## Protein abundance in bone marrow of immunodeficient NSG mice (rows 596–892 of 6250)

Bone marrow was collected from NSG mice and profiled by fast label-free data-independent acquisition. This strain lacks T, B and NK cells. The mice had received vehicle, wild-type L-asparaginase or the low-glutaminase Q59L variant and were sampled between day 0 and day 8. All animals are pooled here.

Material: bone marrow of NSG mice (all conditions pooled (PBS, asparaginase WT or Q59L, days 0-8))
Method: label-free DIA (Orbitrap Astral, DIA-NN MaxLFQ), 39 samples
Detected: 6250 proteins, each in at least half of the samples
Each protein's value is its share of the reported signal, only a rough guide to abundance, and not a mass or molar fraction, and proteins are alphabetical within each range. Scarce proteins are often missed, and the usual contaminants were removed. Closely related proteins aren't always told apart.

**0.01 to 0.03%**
ATP-binding cassette sub-family E member 1 (Abce1); 3-ketoacyl-CoA thiolase A, peroxisomal (Acaa1a); Short-chain specific acyl-CoA dehydrogenase, mitochondrial (Acads); Acetyl-CoA acetyltransferase, mitochondrial (Acat1); ATP-citrate synthase (Acly); Cytoplasmic aconitate hydratase (Aco1); Long-chain-fatty-acid--CoA ligase 1 (Acsl1); Alpha-centractin (Actr1a); ADP-dependent glucokinase (Adpgk); Adenylosuccinate lyase (Adsl); Alpha-2-HS-glycoprotein (Ahsg); Aminoacyl tRNA synthase complex-interacting multifunctional protein 1 (Aimp1); Aldo-keto reductase family 1 member B1 (Akr1b1); Aldehyde dehydrogenase 1A1 (Aldh1a1); AP-2 complex subunit beta (Ap2b1); Amyloid beta A4 precursor protein-binding family B member 1-interacting protein (Apbb1ip); Serum amyloid P-component (Apcs).
Acylamino-acid-releasing enzyme (Apeh); Apolipoprotein A-II (Apoa2); Apolipoprotein A-IV (Apoa4); Apolipoprotein E (Apoe); Coatomer subunit delta (Arcn1); Rho guanine nucleotide exchange factor 1 (Arhgef1); ADP-ribosylation factor-like protein 1 (Arl1); ADP-ribosylation factor-like protein 8B (Arl8b); Ankyrin repeat and SOCS box protein 6 (Asb6); Asparagine synthetase [glutamine-hydrolyzing] (Asns); Sarcoplasmic/endoplasmic reticulum calcium ATPase 3 (Atp2a3); ATP synthase F(0) complex subunit e, mitochondrial (Atp5me); ATP synthase peripheral stalk subunit b, mitochondrial (Atp5pb); ATP synthase peripheral stalk subunit d, mitochondrial (Atp5pd); Zinc-alpha-2-glycoprotein (Azgp1); Beta-2-microglobulin (B2m); Branched-chain-amino-acid aminotransferase, mitochondrial (Bcat2).
Bleomycin hydrolase (Blmh); Bisphosphoglycerate mutase (Bpgm); Serine hydrolase BPHL (Bphl); eIF5-mimic protein 2 (Bzw1); Calcium-binding protein 39 (Cab39); Cullin-associated NEDD8-dissociated protein 1 (Cand1); Calpain-1 catalytic subunit (Capn1); Chromobox protein homolog 3 (Cbx3); Cyclin-dependent kinase 1 (Cdk1); Cyclin-dependent kinase 2 (Cdk2); Chitinase-3-like protein 1 (Chi3l1); Cytoskeleton-associated protein 4 (Ckap4); Calponin-2 (Cnn2); Collagen alpha-1(I) chain (Col1a1); Coatomer subunit beta' (Copb2); Coatomer subunit gamma-1 (Copg1); Coronin-7 (Coro7).
Cytochrome c oxidase subunit 7A2, mitochondrial (Cox7a2); Cytochrome c oxidase subunit 7C, mitochondrial (Cox7c); Ceruloplasmin (Cp); Copine-1 (Cpne1); Cleavage and polyadenylation specificity factor subunit 6 (Cpsf6); Exportin-2 (Cse1l); Casein kinase II subunit alpha (Csnk2a1); Acyl-CoA-binding protein (Dbi); m7GpppX diphosphatase (Dcps); Nucleolar RNA helicase 2 (Ddx21); ATP-dependent RNA helicase DDX39A (Ddx39a); ATP-dependent RNA helicase DDX3X (Ddx3x); Probable ATP-dependent RNA helicase DDX6 (Ddx6); 2,4-dienoyl-CoA reductase [(3E)-enoyl-CoA-producing], mitochondrial (Decr1); Dehydrogenase/reductase SDR family member 11 (Dhrs11); ATP-dependent RNA helicase DHX15 (Dhx15); ATP-dependent RNA helicase A (Dhx9).
Dihydrolipoyllysine-residue acetyltransferase component of pyruvate dehydrogenase complex, mitochondrial (Dlat); Dihydrolipoyllysine-residue succinyltransferase component of 2-oxoglutarate dehydrogenase complex, mitochondrial (Dlst); DnaJ homolog subfamily C member 3 (Dnajc3); Dedicator of cytokinesis protein 2 (Dock2); Dihydropyrimidinase-related protein 2 (Dpysl2); Enoyl-CoA hydratase, mitochondrial (Echs1); Enoyl-CoA delta isomerase 1, mitochondrial (Eci1); EH domain-containing protein 4 (Ehd4); Eukaryotic translation initiation factor 3 subunit D (Eif3d); Eukaryotic translation initiation factor 3 subunit F (Eif3f); Eukaryotic translation initiation factor 3 subunit G (Eif3g); Eukaryotic translation initiation factor 3 subunit J-A (Eif3j1/Eif3j2); Eukaryotic initiation factor 4A-III (Eif4a3); Eukaryotic translation initiation factor 4B (Eif4b); Eukaryotic translation initiation factor 4 gamma 1 (Eif4g1); Eukaryotic translation initiation factor 5A-1 (Eif5a); Echinoderm microtubule-associated protein-like 2 (Eml2).
Protein 4.1 (Epb41); Eosinophil peroxidase (Epx); ERO1-like protein alpha (Ero1a); Exocyst complex component 5 (Exoc5); Ezrin (Ezr); Phenylalanine--tRNA ligase alpha subunit (Farsa); Phenylalanine--tRNA ligase beta subunit (Farsb); Ferrochelatase, mitochondrial (Fech); Peptidyl-prolyl cis-trans isomerase FKBP2 (Fkbp2); Peptidyl-prolyl cis-trans isomerase FKBP3 (Fkbp3); Peptidyl-prolyl cis-trans isomerase FKBP4 (Fkbp4); Filamin-C (Flnc); Ketosamine-3-kinase (Fn3krp); Far upstream element-binding protein 1 (Fubp1); RNA-binding protein FXR1 (Fxr1); Neutral alpha-glucosidase AB (Ganab); Glycine amidinotransferase, mitochondrial (Gatm).
1,4-alpha-glucan-branching enzyme (Gbe1); Vitamin D-binding protein (Gc); Glutamate--cysteine ligase catalytic subunit (Gclc); Rab GDP dissociation inhibitor alpha (Gdi1); Lactoylglutathione lyase (Glo1); Glyoxalase domain-containing protein 4 (Glod4); GMP synthase [glutamine-hydrolyzing] (Gmps); Guanine nucleotide-binding protein subunit alpha-13 (Gna13); Guanine nucleotide-binding protein G(i) subunit alpha-2 (Gnai2); Guanine nucleotide-binding protein G(s) subunit alpha isoforms XLas (Gnas); Phospholipid hydroperoxide glutathione peroxidase GPX4 (Gpx4); Growth factor receptor-bound protein 2 (Grb2); Gasdermin-D (Gsdmd); Eukaryotic peptide chain release factor GTP-binding subunit ERF3A (Gspt1); Glutathione S-transferase Mu 2 (Gstm2); GTP-binding protein 1 (Gtpbp1); Glycogen [starch] synthase, muscle (Gys1).
Histone H1.5 (H1-5); Hepatoma-derived growth factor (Hdgf); Heme-binding protein 1 (Hebp1); Hemogen (Hemgn); Beta-hexosaminidase subunit alpha (Hexa); 3-hydroxyisobutyryl-CoA hydrolase, mitochondrial (Hibch); Hexokinase-1 (Hk1); Heterogeneous nuclear ribonucleoprotein A/B (Hnrnpab); 3-hydroxyacyl-CoA dehydrogenase type-2 (Hsd17b10); Peroxisomal multifunctional enzyme type 2 (Hsd17b4); Interleukin enhancer-binding factor 2 (Ilf2); MICOS complex subunit Mic60 (Immt); Inter alpha-trypsin inhibitor, heavy chain 4 (Itih4); Inosine triphosphate pyrophosphatase (Itpa); BTB/POZ domain-containing protein KCTD12 (Kctd12); Lysosome-associated membrane glycoprotein 2 (Lamp2); Prelamin-A/C (Lmna).
Leucine-rich repeat-containing protein 59 (Lrrc59); Lymphocyte-specific protein 1 (Lsp1); Putative RNA-binding protein Luc7-like 2 (Luc7l2); Acyl-protein thioesterase 1 (Lypla1); Lysozyme C-2 (Lyz2); Mitotic spindle assembly checkpoint protein MAD2A (Mad2l1); Dual specificity mitogen-activated protein kinase kinase 2 (Map2k2); Mitogen-activated protein kinase 1 (Mapk1); Microtubule-associated protein RP/EB family member 1 (Mapre1); S-adenosylmethionine synthase isoform type-2 (Mat2a); DNA replication licensing factor MCM4 (Mcm4); Malignant T-cell-amplified sequence 1 (Mcts1); Microsomal glutathione S-transferase 1 (Mgst1); MOB kinase activator 1B (Mob1b/Mob1a); 3-mercaptopyruvate sulfurtransferase (Mpst); Mitochondrial peptide methionine sulfoxide reductase (Msra); Monofunctional C1-tetrahydrofolate synthase, mitochondrial (Mthfd1l).
Myb-binding protein 1A (Mybbp1a); Myosin regulatory light polypeptide 9 (Myl9); Unconventional myosin-Id (Myo1d); Unconventional myosin-Ig (Myo1g); N-alpha-acetyltransferase 15, NatA auxiliary subunit (Naa15); Nucleosome assembly protein 1-like 4 (Nap1l4); Alpha-soluble NSF attachment protein (Napa); Neutrophil cytosol factor 2 (Ncf2); NADH dehydrogenase [ubiquinone] 1 alpha subcomplex subunit 10, mitochondrial (Ndufa10); NADH dehydrogenase [ubiquinone] 1 alpha subcomplex subunit 13 (Ndufa13); NADH dehydrogenase [ubiquinone] 1 alpha subcomplex subunit 9, mitochondrial (Ndufa9); NADH dehydrogenase [ubiquinone] iron-sulfur protein 2, mitochondrial (Ndufs2); NADH dehydrogenase [ubiquinone] iron-sulfur protein 3, mitochondrial (Ndufs3); E3 ubiquitin-protein ligase NEDD4 (Nedd4); Puromycin-sensitive aminopeptidase (Npepps); N-acetylneuraminate lyase (Npl); Neuroplastin (Nptn).
Vesicle-fusing ATPase (Nsf); RNA cytosine C(5)-methyltransferase NSUN2 (Nsun2); 5'(3')-deoxyribonucleotidase, cytosolic type (Nt5c); Cytosolic 5'-nucleotidase 3A (Nt5c3a); Nuclear migration protein nudC (Nudc); Ornithine aminotransferase, mitochondrial (Oat); Osteoclast-stimulating factor 1 (Ostf1); Ubiquitin thioesterase OTUB1 (Otub1); Succinyl-CoA:3-ketoacid coenzyme A transferase 1, mitochondrial (Oxct1); Peroxisomal N(1)-acetyl-spermine/spermidine oxidase (Paox); Poly [ADP-ribose] polymerase 1 (Parp1); Phosphoenolpyruvate carboxykinase [GTP], mitochondrial (Pck2); Programmed cell death 6-interacting protein (Pdcd6ip); 2',5'-phosphodiesterase 12 (Pde12); Pyruvate dehydrogenase E1 component subunit beta, mitochondrial (Pdhb); Phosphatidylinositol-binding clathrin assembly protein (Picalm); Pyruvate kinase PKLR (Pklr).
1-phosphatidylinositol 4,5-bisphosphate phosphodiesterase gamma-2 (Plcg2); Plasminogen (Plg); Phosphomannomutase 2 (Pmm2); Bifunctional polynucleotide phosphatase/kinase (Pnkp); Pyridoxine-5'-phosphate oxidase (Pnpo); NADPH--cytochrome P450 reductase (Por); Peptidyl-prolyl cis-trans isomerase D (Ppid); Protein phosphatase 1B (Ppm1b); Serine/threonine-protein phosphatase PP1-alpha catalytic subunit (Ppp1ca); Serine/threonine-protein phosphatase 2A catalytic subunit beta isoform (Ppp2cb); Prolyl endopeptidase (Prep); cAMP-dependent protein kinase catalytic subunit alpha (Prkaca); Prosaposin (Psap); Phosphoserine aminotransferase (Psat1); Proteasome subunit alpha type-2 (Psma2); Proteasome subunit beta type-5 (Psmb5); Proteasome subunit beta type-6 (Psmb6).
Proteasome subunit beta type-7 (Psmb7); Proteasome subunit beta type-8 (Psmb8); 26S proteasome regulatory subunit 4 (Psmc1); 26S proteasome regulatory subunit 7 (Psmc2); 26S proteasome regulatory subunit 6B (Psmc4); 26S proteasome non-ATPase regulatory subunit 1 (Psmd1); 26S proteasome non-ATPase regulatory subunit 11 (Psmd11); 26S proteasome non-ATPase regulatory subunit 12 (Psmd12); 26S proteasome non-ATPase regulatory subunit 14 (Psmd14); 26S proteasome non-ATPase regulatory subunit 2 (Psmd2); 26S proteasome non-ATPase regulatory subunit 3 (Psmd3); 26S proteasome non-ATPase regulatory subunit 7 (Psmd7); Proteasome inhibitor PI31 subunit (Psmf1); Prostaglandin G/H synthase 1 (Ptgs1); Receptor-type tyrosine-protein phosphatase C (Ptprc); Ras-related protein Rab-14 (Rab14); Ras-related protein Rab-27A (Rab27a).
Ras-related protein Rab-5B (Rab5b); Ras-related protein Rab-6A (Rab6a); Ras-related C3 botulinum toxin substrate 1 (Rac1); UV excision repair protein RAD23 homolog B (Rad23b); Ran-specific GTPase-activating protein (Ranbp1); Arginine--tRNA ligase, cytoplasmic (Rars1); Histone-binding protein RBBP7 (Rbbp7); RNA-binding motif protein, X chromosome (Rbmx); Radixin (Rdx); E3 ubiquitin-protein ligase RNF213 (Rnf213); RNA-binding protein with serine-rich domain 1 (Rnps1); Ribose-5-phosphate isomerase (Rpia); Large ribosomal subunit protein eL34 (Rpl34); Large ribosomal subunit protein P2 (Rplp2); Small ribosomal subunit protein uS17 (Rps11); Small ribosomal subunit protein eS24 (Rps24); Small ribosomal subunit protein eS27 (Rps27).
Ribosome-binding protein 1 (Rrbp1); Ribonucleoside-diphosphate reductase large subunit (Rrm1); RNA-splicing ligase RtcB homolog (Rtcb); Reticulon-4 (Rtn4); RuvB-like 2 (Ruvbl2); Phosphatidylinositol-3-phosphatase SAC1 (Sacm1l); Deoxynucleoside triphosphate triphosphohydrolase SAMHD1 (Samhd1); Signal peptidase complex catalytic subunit SEC11A (Sec11a); Protein transport protein Sec61 subunit alpha isoform 1 (Sec61a1); Septin-9 (Septin9); Leukocyte elastase inhibitor A (Serpinb1a); Splicing factor 3B subunit 1 (Sf3b1); Splicing factor 3B subunit 3 (Sf3b3); Mitochondrial 2-oxoglutarate/malate carrier protein (Slc25a11); Electrogenic aspartate/glutamate antiporter SLC25A12, mitochondrial (Slc25a12); Zinc transporter ZIP11 (Slc39a11); Amino acid transporter heavy chain SLC3A2 (Slc3a2).
Structural maintenance of chromosomes protein 1A (Smc1a); Structural maintenance of chromosomes protein 2 (Smc2); Structural maintenance of chromosomes protein 4 (Smc4); U2 small nuclear ribonucleoprotein A' (Snrpa1); Sorting nexin-2 (Snx2); Sorting nexin-3 (Snx3); Signal peptidase complex subunit 3 (Spcs3); Spectrin alpha chain, non-erythrocytic 1 (Sptan1); Sulfide:quinone oxidoreductase, mitochondrial (Sqor); Translocon-associated protein subunit alpha (Ssr1); Translocon-associated protein subunit delta (Ssr4); Signal transducer and activator of transcription 1 (Stat1); Syntaxin-7 (Stx7); Activated RNA polymerase II transcriptional coactivator p15 (Sub1); Succinate--CoA ligase [ADP-forming] subunit beta, mitochondrial (Sucla2); Small ubiquitin-related modifier 2 (Sumo2); Tyrosine-protein kinase SYK (Syk).
Threonine--tRNA ligase 1, cytoplasmic (Tars1); Tubulin-folding cofactor B (Tbcb); Serotransferrin (Tf); Transmembrane emp24 domain-containing protein 10 (Tmed10); Transmembrane emp24 domain-containing protein 9 (Tmed9); Tubulin beta-1 chain (Tubb1); Twinfilin-2 (Twf2); Thioredoxin reductase 1, cytoplasmic (Txnrd1); SUMO-activating enzyme subunit 2 (Uba2); SUMO-conjugating enzyme UBC9 (Ube2i); UDP-glucose:glycoprotein glucosyltransferase 1 (Uggt1); Cytochrome b-c1 complex subunit Rieske, mitochondrial (Uqcrfs1); Uroporphyrinogen-III synthase (Uros); Ubiquitin carboxyl-terminal hydrolase 14 (Usp14); Vesicle-associated membrane protein 8 (Vamp8); Vesicle-associated membrane protein-associated protein A (Vapa); Vasodilator-stimulated phosphoprotein (Vasp).
Intermembrane lipid transfer protein VPS13C (Vps13c); Vacuolar protein sorting-associated protein 4B (Vps4b); Vitronectin (Vtn); Tryptophan--tRNA ligase, cytoplasmic (Wars1); WASH complex subunit 5 (Washc5); Xanthine dehydrogenase/oxidase (Xdh); Xaa-Pro aminopeptidase 1 (Xpnpep1); 14-3-3 protein theta (Ywhaq).